## Plasmodium berghei sortilin, putative (PBANKA_1315500)

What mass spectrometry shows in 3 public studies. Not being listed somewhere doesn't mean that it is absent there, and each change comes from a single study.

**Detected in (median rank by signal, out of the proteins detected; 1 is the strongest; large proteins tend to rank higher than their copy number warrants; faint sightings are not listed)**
- schizonts — rank 86 of 1800 (1 study)
- zygotes — rank 290 of 1200 (1 study)

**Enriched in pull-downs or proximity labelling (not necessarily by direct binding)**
- mCherry-PP1c pull-down vs wild-type control pull-down [anti-RFP pull-downs from Plasmodium berghei ANKA schizonts]: 2x (n=5)